Title: kpnb1 – Karyopherin (importin) beta 1, Xenopus tropicalis [A0A6I8S691]

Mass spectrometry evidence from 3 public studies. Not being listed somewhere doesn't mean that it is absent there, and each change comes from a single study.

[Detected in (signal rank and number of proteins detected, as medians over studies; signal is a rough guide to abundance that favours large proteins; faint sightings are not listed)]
- embryo  rank 36 of 1900 (1 study)
- toe tip with claw  rank 350 of 2100 (1 study)
- toe tip  rank 390 of 2300 (1 study)
- back skin  rank 490 of 2100 (1 study)

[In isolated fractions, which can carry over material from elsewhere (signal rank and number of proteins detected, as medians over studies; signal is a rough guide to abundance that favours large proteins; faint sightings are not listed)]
- skin, stratum corneum  rank 130 of 1200 (1 study)